## Lipids in blood plasma of human intensive care unit patients without septic shock (C8 reversed phase, positive mode) [1-110 of 220]

Plasma from adults in an intensive care unit for reasons other than septic shock was extracted with isopropanol. Lipids were profiled by C8 reversed-phase chromatography with positive-mode mass spectrometry. Lipid species are named by total carbon number and double bonds across their acyl chains.

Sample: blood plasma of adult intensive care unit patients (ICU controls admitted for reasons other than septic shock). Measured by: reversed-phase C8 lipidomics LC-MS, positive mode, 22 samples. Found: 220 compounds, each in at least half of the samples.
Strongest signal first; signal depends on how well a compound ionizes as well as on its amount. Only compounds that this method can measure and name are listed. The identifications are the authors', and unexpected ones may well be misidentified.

• PC 36:3
• PC 34:2
• PC 36:4
• PC 34:1
• PC 36:2
• TG 52:3
• PC 38:4
• TG 52:2
• CE 18:2
• LPC 16:0
• TG 52:4
• SM 34:1;O2
• PC 38:6
• TG 54:3
• TG 54:4
• CE 20:4
• TG 50:2
• TG 50:1
• SM with a 24:1 acyl chain
• PC 38:3
• TG 50:3
• PC 36:1
• CE 18:1
• TG 54:5
• PC 40:6
• LPC 18:0
• TG 54:2
• TG 52:1
• TG 52:5
• TG 56:6
• SM 40:1;O2
• PC 32:0
• CE 18:3
• PC P-36:4
• TG 56:7
• SM with a 18:0 acyl chain
• CE 20:5
• LPC 18:1
• PC 34:3
• TG 54:6
• SM with a 22:1 acyl chain
• LPC 18:2
• TG 48:2
• PC 32:1
• TG 56:8
• PE 38:2
• TG 50:4
• TG 48:1
• SM with a 24:0 acyl chain
• PC O-36:5
• CE 22:6
• SM 38:1;O2
• SM 34:2;O2
• DG 36:2
• CE 20:3
• CE 16:1
• TG 56:5
• CE 16:0
• DG 36:3
• SM with a 18:1 acyl chain
• DG 34:1
• TG 53:2
• TG 51:2
• TG 56:4
• PC O-34:3
• PC P-34:1
• TG 54:7
• TG 48:3
• TG 48:0
• TG 52:6
• SM with a 14:0 acyl chain
• PC 38:2
• TG 50:0
• TG 51:3
• TG 53:3
• PC O-38:6
• TG 58:9
• DG 34:2
• LPE 20:0
• TG 56:3
• TG 54:1
• PC P-38:4
• PC 34:0
• PE 38:4
• TG 56:9
• TG 46:1
• PC 32:2
• CE 18:0
• PC P-34:2
• TG 58:10
• PC 30:0
• TG 51:1
• TG 50:5
• PC O-36:2
• TG 46:2
• TG 58:8
• DG 36:4
• TG 58:6
• TG 58:7
• LPC 18:3
• TG 49:2
• Cholesterol
• LPC 16:1
• PE 36:2
• PC 36:0
• PC P-36:3
• PC P-38:7
• PE P-38:5
• PE 38:5
• TG 48:4

Phosphatidylcholines, triacylglycerols, cholesteryl esters and sphingomyelins make up the top of the list, as expected for lipoprotein-rich plasma. Cholesteryl linoleate (CE 18:2) is the leading cholesteryl ester. Peak areas differ in response between lipid classes, so rankings across classes are approximate.